Title: Cer 19:0;O/24:0

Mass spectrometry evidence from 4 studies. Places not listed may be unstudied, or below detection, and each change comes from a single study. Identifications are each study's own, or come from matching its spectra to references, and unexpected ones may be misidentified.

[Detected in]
subcutaneous adipose tissue (Homo sapiens)	1 study
visceral adipose tissue (Homo sapiens)	1 study
blood plasma (Homo sapiens)	1 study
aortic valve (Homo sapiens)	1 study
blood (Homo sapiens)	1 study

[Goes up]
tricuspid aortic valve tissue from female patients with fibro-calcific aortic valve disease; fibrotic vs mildly diseased section: 7.7-fold (n=6)
tricuspid aortic valve tissue from female patients with fibro-calcific aortic valve disease; calcific vs mildly diseased section: 11-fold (n=6)
tricuspid aortic valve tissue from male patients with fibro-calcific aortic valve disease; calcific vs mildly diseased section: 2.9-fold (n=8)
bicuspid aortic valve tissue from male patients with fibro-calcific aortic valve disease; calcific vs mildly diseased section: 6.5-fold (n=4)